Title: NCU02727, Aminomethyltransferase, Neurospora crassa

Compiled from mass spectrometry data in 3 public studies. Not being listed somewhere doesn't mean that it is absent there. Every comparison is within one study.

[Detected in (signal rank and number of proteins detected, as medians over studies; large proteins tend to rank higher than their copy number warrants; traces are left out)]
  cultured cells; no. 420 of 3200 (2 studies, 260 to 570)
  mycelium; no. 710 of 3600 (1 study)
  conidia; no. 740 of 3600 (1 study)